DDX23, DDX23 protein, Bos taurus [A6QLB2]

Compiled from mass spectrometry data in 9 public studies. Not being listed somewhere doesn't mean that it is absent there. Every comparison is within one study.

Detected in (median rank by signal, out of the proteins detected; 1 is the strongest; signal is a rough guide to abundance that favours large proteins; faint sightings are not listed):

- MDBK cells; no. 620 of 3100 (1 study)
- MDBK cells (Bos taurus with Caprine alphaherpesvirus 1); no. 660 of 3100 (1 study)
- myoblasts; no. 1500 of 4800 (1 study)
- granulosa cells; no. 1600 of 4100 (1 study)
- arcuate nucleus; no. 1900 of 4300 (1 study)
- anterior pituitary; no. 1800 of 3800 (1 study)
- blastocyst; no. 1600 of 2300 (1 study)
- kidney; no. 3100 of 5200 (1 study)
- testis; no. 2900 of 4400 (1 study)

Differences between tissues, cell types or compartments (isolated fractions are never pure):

- ovarian cortex vs ovarian medulla [Bos taurus decellularized extracellular matrix]: 1.8× higher (n=10)